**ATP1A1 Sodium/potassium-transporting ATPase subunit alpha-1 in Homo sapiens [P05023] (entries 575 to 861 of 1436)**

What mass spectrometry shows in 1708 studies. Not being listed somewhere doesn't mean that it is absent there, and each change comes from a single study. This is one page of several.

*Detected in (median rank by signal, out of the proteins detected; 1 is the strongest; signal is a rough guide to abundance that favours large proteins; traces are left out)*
- SQ20B cells	no. 330 of 3200 (1 study)
- upper respiratory tract swabs (Homo sapiens with Severe acute respiratory syndrome coronavirus 2)	no. 200 of 1200 (1 study)
- umbilical vein endothelial cells	no. 380 of 4100 (6 studies, 230 to 610)
- right atrial appendage	no. 370 of 3900 (1 study)
- trophectoderm-like cells	no. 540 of 8600 (1 study)
- A549 cells (Homo sapiens with Influenza B virus)	no. 430 of 5300 (1 study)
- meninges	no. 310 of 2800 (2 studies, 78 to 540)
- mesenchymal stem cells	no. 410 of 4800 (4 studies, 380 to 660)
- medulloblastoma tumor	no. 540 of 8300 (1 study)
- microglia	no. 500 of 7200 (1 study)
- JSQ-3 cells	no. 340 of 3300 (1 study)
- adrenal medulla	no. 290 of 2400 (1 study)
- IMR-32 cells	no. 340 of 3200 (1 study)
- CD4+ CAR-T cells	no. 430 of 5100 (1 study)
- K562 cells	no. 460 of 5900 (23 studies, middle half 360 to 640)
- MOLM-13 cells	no. 420 of 4800 (4 studies, 310 to 980)
- tear fluid and conjunctival cells	no. 200 of 1100 (1 study)
- foreskin fibroblasts	no. 330 of 3000 (3 studies, 290 to 600)
- cerebral organoids	no. 460 of 5700 (8 studies, middle half 340 to 660)
- rectal cancer	no. 380 of 4000 (1 study)
- MEG-01 cells	no. 520 of 7300 (2 studies, 300 to 740)
- RD cells (Homo sapiens with Enterovirus A71)	no. 310 of 2600 (1 study)
- primary hepatocytes	no. 420 of 4900 (3 studies, 420 to 810)
- AML cells	no. 460 of 5800 (4 studies, 130 to 580)
- infrarenal aorta	no. 290 of 2300 (1 study)
- KCNR cells	no. 570 of 8700 (1 study)
- iPSC-derived endothelial cells	no. 500 of 6700 (1 study)
- esophageal epithelium	no. 300 of 2500 (1 study)
- C3A cells	no. 360 of 3400 (1 study)
- ChiPS4 cells	no. 380 of 3900 (1 study)
- BJ fibroblasts	no. 310 of 2500 (1 study)
- OV81.2 cells	no. 520 of 7200 (1 study)
- MM.1S cells	no. 460 of 5600 (8 studies, middle half 310 to 740)
- iPSC-derived cardiomyocyte differentiation culture	no. 410 of 4400 (1 study)
- intrahepatic cholangiocarcinoma cell lines	no. 320 of 2700 (1 study)
- NB4 cells	no. 440 of 4900 (2 studies, 200 to 670)
- hepatocytes	no. 370 of 3500 (7 studies, 240 to 790)
- LGG275 astrocytoma cells	no. 460 of 5300 (1 study)
- SK-MEL-239 cells	no. 430 of 4700 (1 study)
- CHP-212 cells	no. 280 of 1900 (1 study)
- medulloblastoma	no. 550 of 7700 (2 studies, 520 to 590)
- A549 cells (Homo sapiens with Severe acute respiratory syndrome coronavirus 2)	no. 400 of 4100 (4 studies, 150 to 700)
- A549-ACE2 cells (Homo sapiens with Severe acute respiratory syndrome coronavirus 2)	no. 480 of 5700 (3 studies, 260 to 800)
- olfactory neuroepithelial cells	no. 340 of 2900 (1 study)
- NCI-H2030 cells	no. 480 of 5600 (2 studies, 340 to 610)
- alveolar type 2 epithelial cells	no. 320 of 2600 (1 study)
- head and neck squamous cell carcinoma tumor	no. 620 of 9200 (1 study)
- HD-MB03 cells	no. 430 of 4300 (2 studies, 340 to 510)
- blastocyst	no. 490 of 5800 (1 study)
- IMR-90 cells	no. 560 of 7500 (1 study)
- femoral artery	no. 390 of 3600 (1 study)
- OE33 cells	no. 440 of 4600 (2 studies, 130 to 750)
- SCC61 cells	no. 380 of 3300 (1 study)
- Huh7 cells (Homo sapiens with Poliovirus)	no. 280 of 1800 (1 study)
- limbal epithelial stem cells	no. 420 of 4100 (1 study)
- epiretinal membrane	no. 220 of 1200 (1 study)
- HFFF-TERT fibroblasts	no. 550 of 6900 (2 studies, 480 to 610)
- synovial membrane	no. 560 of 7000 (1 study)
- HL-60 cells	no. 410 of 3800 (5 studies, 160 to 620)
- H460 cells	no. 460 of 4800 (2 studies, 430 to 490)
- peripheral blood mononuclear cells	no. 520 of 5900 (5 studies, 280 to 930)
- synovial fibroblasts	no. 430 of 4100 (2 studies, 260 to 600)
- MAST109 cells	no. 630 of 8700 (1 study)
- peripheral blood leukemia cells	no. 510 of 5600 (3 studies, 430 to 580)
- oral squamous cell carcinoma	no. 460 of 4600 (1 study)
- acute myeloid leukemia cells	no. 440 of 4300 (1 study)
- endometrium	no. 430 of 4000 (1 study)
- fibroblasts (Homo sapiens with human cytomegalovirus)	no. 550 of 6600 (1 study)
- LP-1 cells	no. 610 of 8100 (1 study)
- THP-1 macrophages (Homo sapiens with Vaccinia virus)	no. 580 of 7200 (1 study)
- differentiated neural progenitor cells	no. 530 of 5900 (1 study)
- Burkitt lymphoma tumor	no. 480 of 4900 (1 study)
- monocyte-derived mature dendritic cells (Homo sapiens with Human alphaherpesvirus 1)	no. 430 of 3900 (1 study)
- Huh7 cells (Homo sapiens with Zika virus)	no. 290 of 1800 (1 study)
- OVCAR-8 cells	no. 530 of 6000 (1 study)
- choroid plexus organoids	no. 540 of 6300 (1 study)
- RPE1 cells	no. 380 of 3000 (5 studies, 290 to 500)
- midbrain organoids	no. 460 of 4400 (2 studies, 140 to 770)
- monocyte-derived mature dendritic cells (Homo sapiens with Human alphaherpesvirus 2)	no. 430 of 3900 (1 study)
- MOLT-4 cells	no. 520 of 5600 (2 studies, 300 to 740)
- cultured adipocytes	no. 540 of 6000 (1 study)
- KGN cells	no. 450 of 4100 (3 studies, 270 to 500)
- lung alveoli	no. 290 of 1700 (1 study)
- neural stem cell spheroids	no. 360 of 2600 (1 study)
- endothelial colony forming cells	no. 640 of 8300 (1 study)
- SET-2 cells	no. 540 of 5900 (1 study)
- inner limiting membrane	no. 180 of 670 (1 study)
- endometrial organoids	no. 230 of 1100 (1 study)
- induced neurons	no. 540 of 5900 (5 studies, 360 to 1700)
- BT-474 cells	no. 540 of 5800 (4 studies, 320 to 2900)
- PL45 cells	no. 360 of 2500 (1 study)
- SK-N-SH cells (Homo sapiens with West Nile virus)	no. 400 of 3200 (1 study)
- SK-N-SH cells (Homo sapiens with Japanese encephalitis virus)	no. 400 of 3200 (1 study)
- kidney organoids	no. 450 of 3800 (2 studies, 370 to 520)
- left ventricle	no. 510 of 5000 (3 studies, 430 to 670)
- lung airway cells	no. 280 of 1500 (1 study)
- HFF-1 cells (Homo sapiens with Monkeypox virus)	no. 400 of 3000 (1 study)
- NCI-H1650 cells	no. 420 of 3300 (1 study)
- differentiated neurons	no. 410 of 3200 (1 study)
- H1944 cells	no. 380 of 2700 (1 study)
- monocytes	no. 400 of 2900 (4 studies, 240 to 530)
- cerebellar cortex	no. 250 of 1100 (2 studies, 50 to 450)
- dental pulp	no. 220 of 870 (1 study)
- Huh-7 Lunet cells	no. 390 of 2700 (1 study)
- iPSC-derived neurons	no. 610 of 6800 (6 studies, 390 to 1300)
- HepaRG cells	no. 350 of 2200 (3 studies, 190 to 390)
- mature monocyte-derived dendritic cells (Homo sapiens with human herpesvirus 1)	no. 460 of 3800 (1 study)
- heart	no. 450 of 3500 (4 studies, 130 to 930)
- HFFF-TERT fibroblasts (Homo sapiens with human cytomegalovirus)	no. 580 of 5800 (1 study)
- dermis	no. 320 of 1800 (2 studies, 300 to 350)
- SH-SY5Y cells	no. 660 of 7300 (14 studies, middle half 390 to 890)
- bronchial epithelial cells (Homo sapiens with Severe acute respiratory syndrome-related coronavirus)	no. 570 of 5400 (1 study)
- bronchial epithelial cells (Homo sapiens with Severe acute respiratory syndrome coronavirus 2)	no. 570 of 5400 (1 study)
- monocyte-derived mature dendritic cells	no. 480 of 3900 (1 study)
- Panc-1 cells	no. 600 of 5900 (6 studies, 100 to 1200)
- HMEC-1 cells	no. 450 of 3300 (1 study)
- pancreatic cancer cell lines	no. 470 of 3500 (1 study)
- T47D cells	no. 520 of 4300 (8 studies, middle half 340 to 710)
- epidermis of skin equivalent	no. 480 of 3700 (1 study)
- olfactory bulb	no. 440 of 3000 (2 studies, 100 to 770)
- Ramos cells	no. 540 of 4500 (5 studies, 190 to 700)
- adipose-derived stem cells	no. 450 of 3100 (1 study)
- memory T cells	no. 600 of 5500 (1 study)
- carotid atherosclerotic plaque	no. 450 of 3000 (2 studies, 99 to 790)
- iPSC-derived cortical neurons	no. 600 of 5500 (2 studies, 220 to 980)
- breast	no. 420 of 2600 (5 studies, 260 to 930)
- uterosacral ligament	no. 240 of 870 (1 study)
- maternal-fetal contact region	no. 290 of 1200 (1 study)
- cardiac fibroblasts	no. 470 of 3200 (2 studies, 250 to 680)
- bile	no. 370 of 2000 (2 studies, 290 to 460)
- H1975 cells	no. 460 of 3000 (1 study)
- myoblasts (Homo sapiens with Zika virus)	no. 480 of 3300 (1 study)
- muscle-tendon tissue	no. 460 of 3000 (1 study)
- mature monocyte-derived dendritic cells (Homo sapiens with human herpesvirus 2)	no. 520 of 3800 (1 study)
- coronary artery endothelial cells	no. 530 of 3900 (4 studies, 100 to 1600)
- blood	no. 500 of 3400 (1 study)
- CD34+ bone marrow cells	no. 550 of 4100 (1 study)
- regulatory T cells	no. 480 of 3100 (1 study)
- CD34+ hematopoietic stem/progenitor cells	no. 720 of 7000 (1 study)
- fibroblastic foci	no. 390 of 2000 (2 studies, 240 to 540)
- SK-MEL-147 cells	no. 770 of 8000 (1 study)
- Jurkat cells	no. 670 of 5900 (16 studies, middle half 490 to 910)
- urinary bladder	no. 480 of 3100 (2 studies, 350 to 620)
- entorhinal cortex	no. 610 of 4800 (1 study)
- H1299 cells	no. 750 of 7300 (3 studies, 220 to 840)
- MO3.13 cells	no. 380 of 1800 (4 studies, 27 to 940)
- heart left ventricle	no. 560 of 4000 (4 studies, 330 to 800)
- tumor-associated macrophages	no. 600 of 4700 (2 studies, 260 to 940)
- SeAx cells	no. 520 of 3500 (1 study)
- JeKo-1 cells	no. 660 of 5500 (1 study)
- lung microvascular endothelial cells	no. 600 of 4600 (1 study)
- dental pulp stem cells	no. 590 of 4400 (1 study)
- stem cell-derived islets	no. 620 of 4700 (1 study)
- cerebellar white matter	no. 270 of 890 (1 study)
- embryo	no. 310 of 1200 (1 study)
- sural nerve	no. 280 of 920 (1 study)
- hepatocyte spheroids	no. 510 of 3200 (3 studies, 270 to 640)
- fibroblasts (Homo sapiens with Human betaherpesvirus 5)	no. 760 of 6900 (1 study)
- myotubes	no. 460 of 2500 (3 studies, 330 to 770)
- CD8+ T cells	no. 450 of 2400 (4 studies, 170 to 540)
- tonsil	no. 550 of 3600 (2 studies, 480 to 630)
- OCI-AML2 cells	no. 680 of 5200 (2 studies, 250 to 1100)
- infected red blood cells (Plasmodium falciparum with Homo sapiens)	no. 410 of 1900 (1 study)
- inner annulus fibrosus	no. 300 of 970 (1 study)
- endometrial stromal cells	no. 340 of 1300 (1 study)
- Flp-In 293 cells	no. 850 of 7700 (1 study)
- MRC-5 cells	no. 580 of 3500 (3 studies, 180 to 650)
- skeletal muscle organoids	no. 290 of 920 (1 study)
- uterine fluid	no. 480 of 2400 (1 study)
- lymphoma cell lines	no. 930 of 9100 (1 study)
- mammary xenograft tumor (Homo sapiens with Mus musculus)	no. 880 of 8100 (1 study)
- ocular surface	no. 390 of 1600 (1 study)
- subplate	no. 290 of 830 (1 study)
- appendix	no. 460 of 2000 (1 study)
- naive T cells	no. 750 of 5400 (1 study)
- iPSC-derived skeletal muscle cells	no. 350 of 1200 (1 study)
- interventricular septum	no. 750 of 5400 (1 study)
- bone marrow	no. 630 of 3800 (2 studies, 500 to 760)
- NLF cells	no. 610 of 3600 (1 study)
- left atrium	no. 740 of 5300 (1 study)
- visceral adipose tissue	no. 490 of 2300 (3 studies, 160 to 650)
- BT40 cells	no. 700 of 4600 (1 study)
- WM989-A6-G3 cells	no. 180 of 280 (1 study)
- thrombus	no. 440 of 1800 (2 studies, 400 to 470)
- red blood cells	no. 240 of 520 (2 studies, 170 to 310)
- BLM cells	no. 930 of 7700 (1 study)
- sperm	no. 610 of 3300 (8 studies, middle half 450 to 850)
- cartilage chondrocytes	no. 590 of 3100 (1 study)
- SK-HEP-1 cells	no. 640 of 3600 (1 study)
- OPM-2 cells	no. 970 of 8100 (1 study)
- iPSC-derived midbrain dopaminergic neurons	no. 890 of 6800 (2 studies, 300 to 1500)
- A549-ACE2 cells (Homo sapiens with Severe acute respiratory syndrome-related coronavirus)	no. 820 of 5700 (1 study)
- circulating osteoprogenitor cells	no. 580 of 2900 (1 study)
- differentiated SH-SY5Y cells	no. 400 of 1300 (1 study)
- bone marrow reticulocytes	no. 460 of 1700 (1 study)
- pancreatic β-like cell spheroids	no. 530 of 2400 (1 study)
- NBL-S cells	no. 690 of 3900 (1 study)
- feces	no. 270 of 610 (1 study)
- colon cancer cells	no. 860 of 6100 (1 study)
- melanoma tumor	no. 580 of 2700 (1 study)
- mature scar	no. 420 of 1400 (1 study)
- pluripotent stem cells	no. 840 of 5600 (1 study)
- anus	no. 570 of 2600 (1 study)
- Kasumi-1 cells	no. 750 of 4500 (3 studies, 210 to 1000)
- bronchoalveolar lavage fluid	no. 500 of 1900 (4 studies, 200 to 1300)
- myoblasts	no. 590 of 2700 (2 studies, 500 to 680)
- intervertebral disc (Homo sapiens with Mycobacterium tuberculosis)	no. 430 of 1400 (1 study)
- platelets	no. 670 of 3300 (6 studies, 220 to 950)
- CD3+ T cells	no. 650 of 3100 (1 study)
- leukemic stem/progenitor cells	no. 1000 of 7800 (1 study)
- outer annulus fibrosus	no. 460 of 1500 (1 study)
- neural progenitor cells	no. 890 of 5700 (5 studies, 550 to 1400)
- teratoma	no. 690 of 3400 (1 study)
- AML blasts	no. 900 of 5800 (2 studies, 610 to 1200)
- LN-18 cells	no. 570 of 2300 (1 study)
- H1688 cells	no. 560 of 2200 (1 study)
- MUTZ-3 cells	no. 770 of 4200 (1 study)
- OSU-CLL cells	no. 350 of 840 (1 study)
- chronic lymphocytic leukemia cells	no. 750 of 3800 (3 studies, 620 to 850)
- telencephalic organoids	no. 930 of 5900 (1 study)
- TIG-3 cells	no. 1000 of 6700 (1 study)
- urine	no. 560 of 2000 (5 studies, 420 to 670)
- OCI-AML3 cells	no. 830 of 4300 (3 studies, 270 to 970)
- conventional CD4+ T cells	no. 690 of 3000 (1 study)
- neutrophils	no. 700 of 3100 (4 studies, 410 to 1000)
- seminal vesicle	no. 540 of 1800 (1 study)
- thymus	no. 710 of 3100 (1 study)
- skull bone marrow	no. 860 of 4300 (1 study)
- blood neutrophils	no. 800 of 3800 (9 studies, middle half 590 to 1000)
- blood platelets	no. 670 of 2600 (4 studies, 480 to 850)
- umbilical cord blood	no. 620 of 2200 (1 study)
- low-density neutrophils	no. 760 of 3200 (1 study)
- lens	no. 390 of 880 (2 studies, 250 to 540)
- spleen	no. 760 of 3200 (1 study)
- diffuse intrinsic pontine glioma cells	no. 680 of 2600 (1 study)
- bone marrow mesenchymal progenitor cells	no. 790 of 3500 (1 study)
- OCI cells	no. 730 of 2900 (1 study)
- pluripotent stem cell-derived neurons	no. 870 of 4100 (1 study)
- cytotrophoblast progenitor cells	no. 740 of 2900 (1 study)
- NP/inner annulus fibrosus	no. 430 of 990 (1 study)
- pelvis bone marrow	no. 1000 of 5500 (1 study)
- adipocytes	no. 860 of 3700 (2 studies, 280 to 1400)
- imBMEP-A cells	no. 840 of 3500 (1 study)
- vertebral bone marrow	no. 400 of 760 (1 study)
- mammary gland	no. 440 of 950 (1 study)
- SU-DIPGXIII cells	no. 740 of 2600 (1 study)
- cartilage	no. 360 of 620 (1 study)
- dorsal subventricular zone	no. 410 of 770 (1 study)
- striatum	no. 430 of 840 (1 study)
- iPSC-derived dopaminergic neurons	no. 1400 of 8800 (1 study)
- vertebra	no. 1200 of 5700 (1 study)
- AMO-1 cells	no. 960 of 3900 (2 studies, 660 to 1300)
- chorionic villi	no. 520 of 1100 (2 studies, 320 to 730)
- pelvis	no. 1200 of 5400 (1 study)
- T-ALL cells	no. 1100 of 4800 (2 studies, 840 to 1400)
- mobilized peripheral blood CD34+ cells	no. 1500 of 8300 (1 study)
- 2-cell embryo	no. 1300 of 6100 (1 study)
- sputum	no. 830 of 2600 (1 study)
- gingival crevicular fluid (Homo sapiens with microbial community)	no. 810 of 2500 (1 study)
- skeletal muscle	no. 860 of 2700 (11 studies, middle half 610 to 1200)
- naive B cells	no. 940 of 3300 (2 studies, 600 to 1300)
- carotid artery	no. 770 of 2200 (1 study)
- hematopoietic stem cells	no. 980 of 3500 (1 study)
- arterial media	no. 440 of 670 (1 study)
- frontal lobe	no. 920 of 3000 (1 study)
- bone marrow plasma cells	no. 1100 of 3900 (1 study)
- left ventricle myocardium	no. 900 of 2700 (2 studies, 320 to 1500)
- cortical plate	no. 880 of 2600 (1 study)
- skin dermal-epidermal junction	no. 550 of 920 (1 study)
- skull	no. 1200 of 4200 (2 studies, 1100 to 1200)
- ventricular zone	no. 940 of 2600 (1 study)
- mural thrombus	no. 780 of 1700 (1 study)
- iPSC-derived neural stem cells (Homo sapiens with Zika virus)	no. 730 of 1500 (1 study)
- tear fluid	no. 980 of 2700 (6 studies, 200 to 2100)
- subcutaneous adipose tissue	no. 1100 of 3100 (4 studies, 180 to 1500)
- iPSC-derived neural stem cells (Homo sapiens with Dengue virus)	no. 740 of 1500 (1 study)
- iPSC-derived neural stem cells	no. 750 of 1500 (1 study)
- LUHMES cells	no. 1300 of 4700 (2 studies, 890 to 1800)
- skeletal muscle fibers	no. 980 of 2400 (3 studies, 670 to 1500)
- bone marrow leukemic blasts	no. 930 of 2200 (1 study)
- germinal vesicle oocytes	no. 1600 of 6000 (1 study)
- decidua	no. 900 of 1900 (1 study)
- vertebra bone marrow	no. 1600 of 5400 (1 study)
- gastric tumor stroma	no. 890 of 1500 (1 study)
- B cells	no. 1200 of 2900 (3 studies, 820 to 1300)
- cerebrospinal fluid	no. 830 of 1300 (4 studies, 170 to 1100)
- placenta	no. 910 of 1500 (2 studies, 880 to 940)